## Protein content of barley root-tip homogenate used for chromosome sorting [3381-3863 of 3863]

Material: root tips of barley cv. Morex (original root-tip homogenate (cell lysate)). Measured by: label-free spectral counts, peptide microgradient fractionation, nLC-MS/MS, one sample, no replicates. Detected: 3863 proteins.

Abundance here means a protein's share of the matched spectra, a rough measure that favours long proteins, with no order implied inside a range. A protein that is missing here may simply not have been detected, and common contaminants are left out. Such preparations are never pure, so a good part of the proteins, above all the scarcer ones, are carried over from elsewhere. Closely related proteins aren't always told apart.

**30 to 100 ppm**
Id	Description
A0A287E555	Uncharacterized protein
A0A287EJS4	Cation_ATPase_N domain-containing protein
A0A287EUR9	Uncharacterized protein
A0A287EUS0	DapB_C domain-containing protein
A0A287EUU3	Uncharacterized protein
A0A287EUV1	Uncharacterized protein
A0A287EYJ0	Complex1_30kDa domain-containing protein
A0A287F6F5	Inosine triphosphate pyrophosphatase
A0A287F6F9	Inosine triphosphate pyrophosphatase
A0A287F6J0	Inosine triphosphate pyrophosphatase
A0A287FG84	UBX domain-containing protein
A0A287FGY5	Uncharacterized protein
A0A287FNA0	Pyruvate kinase
A0A287FNA4	Pyruvate kinase
A0A287FNA5	Pyruvate kinase
A0A287FNC8	Pyruvate kinase
A0A287FND2	Pyruvate kinase
A0A287FND8	Pyruvate kinase
A0A287FRD8	RPOLD domain-containing protein
A0A287FRE4	RPOLD domain-containing protein
A0A287FRF7	RPOLD domain-containing protein
A0A287FRF9	RPOLD domain-containing protein
A0A287FRG6	RPOLD domain-containing protein
A0A287FRH2	RPOLD domain-containing protein
A0A287GGX7	Non-specific serine/threonine protein kinase
A0A287GGY1	Non-specific serine/threonine protein kinase
A0A287GGY8	Non-specific serine/threonine protein kinase
A0A287GH00	Non-specific serine/threonine protein kinase
A0A287GLY6	Uncharacterized protein
A0A287GLZ5	Uncharacterized protein
A0A287GLZ6	Uncharacterized protein
A0A287GM03	Uncharacterized protein
A0A287GM04	Uncharacterized protein
A0A287GM05	Uncharacterized protein
A0A287GM08	Uncharacterized protein
A0A287GM09	Uncharacterized protein
A0A287GM11	Uncharacterized protein
A0A287GM13	Uncharacterized protein
A0A287GM27	Uncharacterized protein
A0A287GM36	Uncharacterized protein
A0A287GM41	Uncharacterized protein
A0A287GN16	Uncharacterized protein
A0A287H360	Uncharacterized protein
A0A287H364	Uncharacterized protein
A0A287HFH6	Uncharacterized protein
A0A287HFU1	Uncharacterized protein
A0A287HFV9	FGGY_N domain-containing protein
A0A287HG55	Uncharacterized protein
A0A287HHT3	Uncharacterized protein
A0A287HTR4	Usp domain-containing protein
A0A287HU01	Usp domain-containing protein
A0A287HU17	Usp domain-containing protein
A0A287ILN6	ArsA_ATPase domain-containing protein
A0A287J5E2	Uncharacterized protein
A0A287J5E3	Uncharacterized protein
A0A287J5I2	Uncharacterized protein
A0A287J5Q1	Uncharacterized protein
A0A287J9G3	Uncharacterized protein
A0A287JDU3	Uncharacterized protein
A0A287KTU5	PRA-CH domain-containing protein
A0A287KYQ2	V-type proton ATPase subunit F
A0A287L083	Uncharacterized protein
A0A287L092	Uncharacterized protein
A0A287L0A0	Uncharacterized protein
A0A287L0A2	Uncharacterized protein
A0A287L0A3	Uncharacterized protein
A0A287L0A4	Uncharacterized protein
A0A287L0A6	Uncharacterized protein
A0A287L0A7	Uncharacterized protein
A0A287L0B3	Uncharacterized protein
A0A287LFL9	NMT domain-containing protein
A0A287MB79	AAI domain-containing protein
A0A287MB82	AAI domain-containing protein
A0A287MD16	Uncharacterized protein
A0A287MD25	Uncharacterized protein
A0A287MFS7	PKS_ER domain-containing protein
A0A287MFV1	ADH_zinc_N domain-containing protein
A0A287MT30	Uncharacterized protein
A0A287MT48	Uncharacterized protein
A0A287NLB5	Uncharacterized protein
A0A287NLD6	Uncharacterized protein
A0A287NLI2	Uncharacterized protein
A0A287NLN7	Uncharacterized protein
A0A287NLS2	Uncharacterized protein
A0A287NW81	Uncharacterized protein
A0A287NW86	Uncharacterized protein
A0A287NW93	GAT domain-containing protein
A0A287NWK5	GAT domain-containing protein
A0A287NYY3	Uncharacterized protein
A0A287NYY8	Uncharacterized protein
A0A287NZ00	Uncharacterized protein
A0A287NZ37	Uncharacterized protein
A0A287NZC1	Uncharacterized protein
A0A287R0T6	Homoserine dehydrogenase
A0A287R0T8	Homoserine dehydrogenase
A0A287R126	Homoserine dehydrogenase
A0A287RSX4	Uncharacterized protein
A0A287RT98	Uncharacterized protein
A0A287RTG3	Uncharacterized protein
A0A287RW63	Uncharacterized protein
A0A287RW95	Uncharacterized protein
A0A287RWA0	Uncharacterized protein
A0A287RWF7	Uncharacterized protein
A0A287RWF8	Uncharacterized protein
A0A287RWG3	Uncharacterized protein
A0A287RWI6	Uncharacterized protein
A0A287RWI7	Uncharacterized protein
A0A287RWJ6	Uncharacterized protein
A0A287RWK6	Uncharacterized protein
A0A287RWP8	Uncharacterized protein
A0A287RWR4	Uncharacterized protein
A0A287S8N1	Tr-type G domain-containing protein
A0A287S8R1	Tr-type G domain-containing protein
A0A287S8V0	EFG_C domain-containing protein
A0A287SCK1	Uncharacterized protein
A0A287SCK7	Uncharacterized protein
A0A287SCQ1	Uncharacterized protein
A0A287SCQ6	Uncharacterized protein
A0A287SCR1	Uncharacterized protein
A0A287SCR5	Uncharacterized protein
A0A287SCS4	Uncharacterized protein
A0A287SCY1	H15 domain-containing protein
A0A287SD05	H15 domain-containing protein
A0A287SD45	H15 domain-containing protein
A0A287SV12	Uncharacterized protein
A0A287SV47	Calreticulin
A0A287SV63	Calreticulin
A0A287TC49	CSD_1 domain-containing protein
A0A287TC63	Uncharacterized protein
A0A287TC68	CSD_1 domain-containing protein
A0A287TC71	Uncharacterized protein
A0A287TCE4	Uncharacterized protein
A0A287TDS4	Aldo_ket_red domain-containing protein
A0A287TGV6	Uncharacterized protein
A0A287TGY2	Uncharacterized protein
A0A287THA8	Uncharacterized protein
A0A287U5Q1	Uncharacterized protein
A0A287U813	Uncharacterized protein
A0A287UL22	Uncharacterized protein
A0A287UL32	Uncharacterized protein
A0A287UQR5	DCD domain-containing protein
A0A287UR83	DCD domain-containing protein
A0A287UUI7	PALP domain-containing protein
A0A287UUJ8	PALP domain-containing protein
A0A287UUJ9	PALP domain-containing protein
A0A287UUK4	PALP domain-containing protein
A0A287UUP4	PALP domain-containing protein
A0A287UV17	PALP domain-containing protein
A0A287UZ29	Uncharacterized protein
A0A287UZ41	Uncharacterized protein
A0A287UZ45	Uncharacterized protein
A0A287UZ52	Uncharacterized protein
A0A287UZ57	Uncharacterized protein
A0A287UZ62	Uncharacterized protein
A0A287UZ67	Uncharacterized protein
A0A287VRX2	Uncharacterized protein
A0A287VSA1	Peptidase_S9 domain-containing protein
A0A287VTJ1	C3H1-type domain-containing protein
A0A287VTJ6	Uncharacterized protein
A0A287VTL9	Uncharacterized protein
A0A287VTQ5	Uncharacterized protein
A0A287VTX4	Uncharacterized protein
A0A287VTX9	Uncharacterized protein
A0A287VU76	Uncharacterized protein
A0A287W1E7	Peptidase_S9 domain-containing protein
A0A287W2H9	Uncharacterized protein
A0A287W2Z0	AAA domain-containing protein
A0A287WJR2	TOG domain-containing protein
A0A287WJY3	Uncharacterized protein
A0A287WNR8	TENA_THI-4 domain-containing protein
A0A287WP13	TENA_THI-4 domain-containing protein
A0A287WUW0	Dihydrolipoamide acetyltransferase component of pyruvate dehydrogenase complex
A0A287WUX5	Dihydrolipoamide acetyltransferase component of pyruvate dehydrogenase complex
A0A287WV07	Dihydrolipoamide acetyltransferase component of pyruvate dehydrogenase complex
A0A287WV12	Dihydrolipoamide acetyltransferase component of pyruvate dehydrogenase complex
A0A287WV55	Dihydrolipoamide acetyltransferase component of pyruvate dehydrogenase complex
A0A287WV64	Dihydrolipoamide acetyltransferase component of pyruvate dehydrogenase complex
A0A287WV72	Dihydrolipoamide acetyltransferase component of pyruvate dehydrogenase complex
A0A287X167	DJ-1_PfpI domain-containing protein
A0A287X1F5	Uncharacterized protein
A0A287X9F0	Uncharacterized protein
A0A287XQ93	Uncharacterized protein
A0A287XQC4	Uncharacterized protein
A0A287XQD7	Uncharacterized protein
atp8	ATP synthase subunit 8
F2DGP2	Predicted protein
LOC123401180	DCD domain-containing protein
LOC123402031	Predicted protein
LOC123402720	Predicted protein
LOC123404804	Predicted protein
LOC123407213	Conserved oligomeric Golgi complex subunit 7
LOC123407688	Predicted protein
LOC123409410	Plantacyanin
LOC123425081	Predicted protein
LOC123427406	Abhydrolase_3 domain-containing protein
LOC123427648	Oxygen-dependent coproporphyrinogen-III oxidase, chloroplastic
LOC123443518	Predicted protein
LOC123443687	V-type proton ATPase subunit F
LOC123445337	PKS_ER domain-containing protein
LOC123447909	Target of Myb protein 1
LOC123449160	SEC7 domain-containing protein
LOC123450295	Predicted protein
LOC123452096	Predicted protein
M0UU79	Uncharacterized protein
M0UZF4	Uncharacterized protein
M0V1W0	Peroxidase
M0V3T7	AAI domain-containing protein
M0V8A9	Uncharacterized protein
M0VKT8	DCD domain-containing protein
M0WQP8	MFS domain-containing protein
M0ZAG1	TOG domain-containing protein
nad9_2	NADH dehydrogenase subunit 9

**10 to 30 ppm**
Gene or accession	Protein name
A0A287DUD2	Phosphotransferase
A0A287DUD3	Phosphotransferase
A0A287DUD4	Phosphotransferase
A0A287DX13	Exocyst complex component
A0A287E3P2	Uncharacterized protein
A0A287E5F7	Abhydrolase_3 domain-containing protein
A0A287E5G2	Abhydrolase_3 domain-containing protein
A0A287E5H0	Abhydrolase_3 domain-containing protein
A0A287E5H4	Abhydrolase_3 domain-containing protein
A0A287E5I2	Abhydrolase_3 domain-containing protein
A0A287E5J4	Abhydrolase_3 domain-containing protein
A0A287E6G8	PHB domain-containing protein
A0A287E6H1	PHB domain-containing protein
A0A287EC70	Cellulose synthase
A0A287EC71	Cellulose synthase
A0A287EC75	Cellulose synthase
A0A287EC82	Cellulose synthase
A0A287EE79	Pex14_N domain-containing protein
A0A287EE92	Pex14_N domain-containing protein
A0A287EE97	Pex14_N domain-containing protein
A0A287EEC3	Pex14_N domain-containing protein
A0A287EZA0	Cellulose synthase
A0A287EZA3	Cellulose synthase
A0A287EZA9	Cellulose synthase
A0A287EZC5	Cellulose synthase
A0A287F0C2	Phosphotransferase
A0A287F0D5	Phosphotransferase
A0A287F0E1	Phosphotransferase
A0A287FDN0	Cytochrome b5 heme-binding domain-containing protein
A0A287FZQ1	Proliferating cell nuclear antigen
A0A287FZQ3	Proliferating cell nuclear antigen
A0A287GCS8	TRUD domain-containing protein
A0A287GCU0	TRUD domain-containing protein
A0A287GCV0	TRUD domain-containing protein
A0A287GCV5	TRUD domain-containing protein
A0A287GCW1	TRUD domain-containing protein
A0A287GCW5	TRUD domain-containing protein
A0A287GCX2	TRUD domain-containing protein
A0A287GCX5	TRUD domain-containing protein
A0A287GD00	TRUD domain-containing protein
A0A287GJK1	Ribosomal_L12 domain-containing protein
A0A287GKJ2	GFO_IDH_MocA domain-containing protein
A0A287GMG0	cobW domain-containing protein
A0A287GMH6	cobW domain-containing protein
A0A287H3C5	UDPGT domain-containing protein
A0A287H3C8	UDPGT domain-containing protein
A0A287H8G9	Uncharacterized protein
A0A287H8H4	Uncharacterized protein
A0A287H8P9	Uncharacterized protein
A0A287HCL4	Peptidase A1 domain-containing protein
A0A287HCP9	Uncharacterized protein
A0A287HCQ4	Uncharacterized protein
A0A287HCR1	Glutamine amidotransferase type-2 domain-containing protein
A0A287HCR4	Uncharacterized protein
A0A287HCR7	Uncharacterized protein
A0A287HCR9	Glutamine amidotransferase type-2 domain-containing protein
A0A287HCS2	Uncharacterized protein
A0A287HCS4	Uncharacterized protein
A0A287HCS8	Peptidase A1 domain-containing protein
A0A287HCU2	Glutamine amidotransferase type-2 domain-containing protein
A0A287HCV8	Glutamine amidotransferase type-2 domain-containing protein
A0A287HCW0	Glutamine amidotransferase type-2 domain-containing protein
A0A287HCW3	Glutamine amidotransferase type-2 domain-containing protein
A0A287HCW5	Uncharacterized protein
A0A287HCW8	Uncharacterized protein
A0A287HCW9	Glutamine amidotransferase type-2 domain-containing protein
A0A287HCX4	Glutamine amidotransferase type-2 domain-containing protein
A0A287HCY2	Uncharacterized protein
A0A287HCY8	Glutamine amidotransferase type-2 domain-containing protein
A0A287HCY9	Uncharacterized protein
A0A287HCZ6	Uncharacterized protein
A0A287HD05	Glutamine amidotransferase type-2 domain-containing protein
A0A287HHQ0	NADH-u_ox-rdase domain-containing protein
A0A287HKF3	3-oxoacyl-[acyl-carrier-protein] synthase
A0A287HKF6	PKS_KS domain-containing protein
A0A287I6Y2	Protein kinase domain-containing protein
A0A287I708	Protein kinase domain-containing protein
A0A287I762	Protein kinase domain-containing protein
A0A287I767	Protein kinase domain-containing protein
A0A287IR12	Chitin-binding type-1 domain-containing protein
A0A287JGU6	Uncharacterized protein
A0A287JGX9	Uncharacterized protein
A0A287JH07	Uncharacterized protein
A0A287JUM5	Dolichyl-diphosphooligosaccharide--protein glycosyltransferase subunit 1
A0A287JUT1	Dolichyl-diphosphooligosaccharide--protein glycosyltransferase subunit 1
A0A287K9N8	NAB domain-containing protein
A0A287KPT6	Uncharacterized protein
A0A287KT66	Cysteine proteinase inhibitor
A0A287KTZ0	Uncharacterized protein
A0A287KTZ1	Uncharacterized protein
A0A287KU00	Uncharacterized protein
A0A287KZ44	M20_dimer domain-containing protein
A0A287L3D0	Protein kinase domain-containing protein
A0A287L3D2	Protein kinase domain-containing protein
A0A287L4R4	Beta-adaptin-like protein
A0A287L4R7	Beta-adaptin-like protein
A0A287L4S0	Beta-adaptin-like protein
A0A287L4T1	Beta-adaptin-like protein
A0A287L4T3	Beta-adaptin-like protein
A0A287L4T6	Beta-adaptin-like protein
A0A287LD63	PALP domain-containing protein
A0A287LD69	PALP domain-containing protein
A0A287LLH5	Uncharacterized protein
A0A287LLI6	Uncharacterized protein
A0A287LMZ2	MRP-S28 domain-containing protein
A0A287LTM6	Uncharacterized protein
A0A287MM76	Bgal_small_N domain-containing protein
A0A287MQJ4	Uncharacterized protein
A0A287MY95	LRRcap domain-containing protein
A0A287N425	Uncharacterized protein
A0A287N430	Uncharacterized protein
A0A287N434	Uncharacterized protein
A0A287N435	Uncharacterized protein
A0A287N439	DhaK domain-containing protein
A0A287N440	Uncharacterized protein
A0A287N444	DhaK domain-containing protein
A0A287N449	Uncharacterized protein
A0A287N470	Uncharacterized protein
A0A287N474	Uncharacterized protein
A0A287N477	Uncharacterized protein
A0A287N479	Uncharacterized protein
A0A287N481	Uncharacterized protein
A0A287N484	Uncharacterized protein
A0A287N486	Uncharacterized protein
A0A287N487	Uncharacterized protein
A0A287N489	Uncharacterized protein
A0A287N491	Uncharacterized protein
A0A287N496	Uncharacterized protein
A0A287N4A1	DhaK domain-containing protein
A0A287N9R7	SERPIN domain-containing protein
A0A287N9X6	SERPIN domain-containing protein
A0A287NA72	SERPIN domain-containing protein
A0A287ND80	Pyruvate kinase
A0A287NRE4	AAA domain-containing protein
A0A287NRF1	AAA domain-containing protein
A0A287NRG2	AAA domain-containing protein
A0A287NRS9	AAA domain-containing protein
A0A287NRU0	AAA domain-containing protein
A0A287NZQ7	Uncharacterized protein
A0A287NZR6	Uncharacterized protein
A0A287NZV1	Uncharacterized protein
A0A287P0S2	Uncharacterized protein
A0A287P2X0	ATP-dependent Clp protease proteolytic subunit
A0A287PCL4	Ribonucloprotein
A0A287PFV4	X8 domain-containing protein
A0A287PFV9	X8 domain-containing protein
A0A287PFY1	X8 domain-containing protein
A0A287PG04	X8 domain-containing protein
A0A287PG95	X8 domain-containing protein
A0A287PGA0	X8 domain-containing protein
A0A287PGX4	X8 domain-containing protein
A0A287PWR3	N-acetyltransferase domain-containing protein
A0A287PWR6	N-acetyltransferase domain-containing protein
A0A287PXN4	N-acetyltransferase domain-containing protein
A0A287PZ73	PCI domain-containing protein
A0A287PZ80	PCI domain-containing protein
A0A287PZ84	PCI domain-containing protein
A0A287PZC3	PCI domain-containing protein
A0A287PZC4	PCI domain-containing protein
A0A287Q015	PCI domain-containing protein
A0A287QQP4	Probable bifunctional methylthioribulose-1-phosphate dehydratase/enolase-phosphatase E1
A0A287QQT5	Probable bifunctional methylthioribulose-1-phosphate dehydratase/enolase-phosphatase E1
A0A287QR91	Probable bifunctional methylthioribulose-1-phosphate dehydratase/enolase-phosphatase E1
A0A287QRA2	Probable bifunctional methylthioribulose-1-phosphate dehydratase/enolase-phosphatase E1
A0A287RUD8	Uncharacterized protein
A0A287RZ19	Uncharacterized protein
A0A287SU16	Chorismate_bind domain-containing protein
A0A287SU51	Uncharacterized protein
A0A287SU56	Uncharacterized protein
A0A287SU77	Uncharacterized protein
A0A287SU82	Uncharacterized protein
A0A287SU87	Chorismate_bind domain-containing protein
A0A287SU88	Uncharacterized protein
A0A287SW67	DNA-directed RNA polymerase subunit
A0A287SW79	DNA-directed RNA polymerase subunit
A0A287SW81	DNA-directed RNA polymerase subunit
A0A287SW84	DNA-directed RNA polymerase subunit
A0A287SW88	DNA-directed RNA polymerase subunit
A0A287SW89	DNA-directed RNA polymerase subunit
A0A287SWA5	DNA-directed RNA polymerase subunit
A0A287SXZ5	Uncharacterized protein
A0A287SXZ9	Uncharacterized protein
A0A287SY02	Uncharacterized protein
A0A287SY04	Uncharacterized protein
A0A287SY09	Uncharacterized protein
A0A287SY13	Uncharacterized protein
A0A287SY31	Uncharacterized protein
A0A287SY41	Uncharacterized protein
A0A287TP61	PCI domain-containing protein
A0A287TP71	PCI domain-containing protein
A0A287TPK2	PCI domain-containing protein
A0A287TU62	Ribosomal_L12 domain-containing protein
A0A287TUB2	Ribosomal_L12 domain-containing protein
A0A287TUT7	Ribosomal_L12 domain-containing protein
A0A287TWD1	Uncharacterized protein
A0A287TWK6	Protein FLX-like 2
A0A287UR87	AD domain-containing protein
A0A287URB5	AD domain-containing protein
A0A287V217	RRM domain-containing protein
A0A287V233	RRM domain-containing protein
A0A287V2H6	RRM domain-containing protein
A0A287V7P9	Uncharacterized protein
A0A287V7T6	Uncharacterized protein
A0A287VB42	Uncharacterized protein
A0A287VBB2	Uncharacterized protein
A0A287VBC4	Uncharacterized protein
A0A287WAV9	Uncharacterized protein
A0A287WJT8	Uncharacterized protein
A0A287WJW7	Uncharacterized protein
A0A287WKA5	Ubiquitin thioesterase
A0A287WKC8	Ubiquitin thioesterase
A0A287WKK4	Ubiquitin thioesterase
A0A287WKP4	ANK_REP_REGION domain-containing protein
A0A287WKQ5	ANK_REP_REGION domain-containing protein
A0A287WL01	ANK_REP_REGION domain-containing protein
A0A287WRW2	Glucose-1-phosphate adenylyltransferase
A0A287WYN6	Uncharacterized protein
A0A287WYQ8	Uncharacterized protein
A0A287WZ92	PKS_ER domain-containing protein
A0A287X5R9	Glycosyltransferase
A0A287X5W7	Glycosyltransferase
A0A287X604	Glycosyltransferase
A0A287XPF3	Alpha-glucosidase
A0A287XWH4	DUF2012 domain-containing protein
A0A287XWL9	DUF2012 domain-containing protein
A0A287XWP6	DUF2012 domain-containing protein
A0A287XWQ0	DUF2012 domain-containing protein
A0A287XWS3	DUF2012 domain-containing protein
AGP-S1b	Glucose-1-phosphate adenylyltransferase
F2DUU2	Predicted protein
J7GHS0	Fructan-fructan 1-fructosyltransferase
LOC123395044	RNA-binding protein Luc7-like 2
LOC123395561	ATP citrate synthase
LOC123401353	PPR_long domain-containing protein
LOC123402005	Predicted protein
LOC123407927	alpha-glucosidase
LOC123411149	Predicted protein
LOC123412380	Delta-aminolevulinic acid dehydratase
LOC123412842	Ubiquitin thioesterase
LOC123426920	Cellulose synthase
LOC123428108	Aspergillus nuclease S1
LOC123433331	Predicted protein
LOC123439616	Predicted protein
LOC123440252	Predicted protein
LOC123442826	Predicted protein
LOC123443709	Predicted protein
LOC123444223	Predicted protein
LOC123444469	Predicted protein
LOC123448530	Predicted protein
LOC123449187	Ribonucloprotein
LOC123450459	cobW domain-containing protein
LOC123450668	Predicted protein
LOC123452941	Peptidyl-prolyl cis-trans isomerase
M0UHA3	Phosphotransferase
M0UK52	J domain-containing protein
M0UU32	Protein kinase domain-containing protein
M0VE02	X8 domain-containing protein
M0VY06	Uncharacterized protein
M0W5I6	Uncharacterized protein
M0W5I8	Uncharacterized protein
M0W7W0	Ribosomal_L12 domain-containing protein
M0WVM1	Uncharacterized protein
M0WVM2	Uncharacterized protein
M0X4P9	Uncharacterized protein
M0X8J7	Phosphotransferase
M0XAP1	Uncharacterized protein
M0XNP6	TRUD domain-containing protein
M0XPJ4	Uncharacterized protein
M0YMM0	Glutamine amidotransferase type-2 domain-containing protein
M0Z2X9	NMO domain-containing protein
M0Z968	Dolichyl-diphosphooligosaccharide--protein glycosyltransferase subunit 1